H2bc3 Histone H2B type 1-B, Mus musculus

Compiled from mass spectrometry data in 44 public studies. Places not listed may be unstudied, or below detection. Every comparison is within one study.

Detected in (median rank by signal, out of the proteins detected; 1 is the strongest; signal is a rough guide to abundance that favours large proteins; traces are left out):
spinal cord macrophages	#1 of 8400 (1 study)
microglia	#2 of 7400 (3 studies, 1 to 5200)
mast cells	#2 of 6600 (1 study)
spermatogonia	#4 of 4600 (1 study)
blood myeloid cells	#5 of 6000 (1 study)
blood progenitor cells	#6 of 8300 (1 study)
hematopoietic stem cells	#3 of 1200 (1 study)
abscess interface (Mus musculus with Staphylococcus aureus)	#6 of 2200 (1 study)
kidney abscess (Mus musculus with Staphylococcus aureus)	#6 of 2100 (1 study)
kidney cortex	#12 of 1800 (1 study)
granulosa cells	#20 of 3200 (1 study)
hippocampal graft (Homo sapiens with Mus musculus)	#38 of 7600 (1 study)
mIMCD3 cells	#38 of 5400 (1 study)
CD8+ T cells	#52 of 6600 (5 studies, 2 to 3000)
pancreatic cancer cells	#56 of 7100 (1 study)
immortalized macrophages	#42 of 1900 (1 study)
colon (Mus musculus with Citrobacter rodentium)	#94 of 4700 (1 study)
ovary	#220 of 5900 (1 study)
kidney (Mus musculus with Mouse kidney parvovirus)	#320 of 2100 (1 study)
MC3T3 cells	#170 of 480 (1 study)
lens fiber cells	#600 of 2400 (1 study)
cortical GFP-negative cells	#850 of 4700 (1 study)
feces	#430 of 990 (1 study)
embryo head	#1800 of 7400 (1 study)
CD4+ T cells	#2500 of 6900 (2 studies, 2400 to 2600)
dorsal root ganglion	#3200 of 7600 (2 studies, 79 to 6400)

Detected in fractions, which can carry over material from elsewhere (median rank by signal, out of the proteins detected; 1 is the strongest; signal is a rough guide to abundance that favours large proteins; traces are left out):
pancreas, soluble fraction	#6 of 4000 (1 study)
lung, extracellular vesicles	#15 of 2600 (1 study)
liver, extracellular matrix	#43 of 2800 (1 study)
brain, nucleus	#11 of 150 (1 study)
spleen, amyloid fibrils	#17 of 77 (1 study)
MH-S cells, extracellular vesicles	#230 of 4300 (1 study)
lens, cytoskeleton	#59 of 200 (1 study)
MC3T3-E1 osteoblasts, extracellular vesicles	#150 of 650 (1 study)
brain endothelial cells, culture medium	#450 of 2000 (1 study)
pluripotent stem cells, chromatin	#1000 of 5600 (1 study)
brown adipose tissue, mitochondria	#920 of 4300 (1 study)

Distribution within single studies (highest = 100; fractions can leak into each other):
brain 100, kidney 83, liver 49

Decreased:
activated vs naive [primary B cells from mouse lymph nodes]: quantified only in Naive (n=3)
LPS and IL-4 (24 h) vs naive [CD19+ B cells sorted from lymph nodes of adult C57BL/6 mice]: 11× (n=3)
anti-IgM (40 h) vs naive [B cells purified from lymph nodes of adult C57BL/6 mice]: 18× (n=3)
anti-IgM + anti-CD40 + IL-4 (40 h) vs naive [B cells purified from lymph nodes of adult C57BL/6 mice]: 29× (n=3)
anti-IgM + IL-4 (40 h) vs naive [B cells purified from lymph nodes of adult C57BL/6 mice]: 33× (n=3)
CD3/CD28 activation for 48 h vs non-stimulated, empty vector [primary CD4+ T cells from mice transduced with an empty vector]: 4.7× (n=4)
CD3/CD28 stimulation for 48 h vs not stimulated, Foxk1 knockout [CD8+ T cells from wild-type mice]: 1.5× (n=4)
IgE, IL-4 and IL-33 vs untreated [cultured primary mouse mast cells]: 1.7× (n=4)

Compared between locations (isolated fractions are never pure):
abscess vs cortex, 4 days post infection [Mus musculus]: 2.5× higher (n=3)
liver vs brain [Mus musculus]: 2.1× lower (n=2)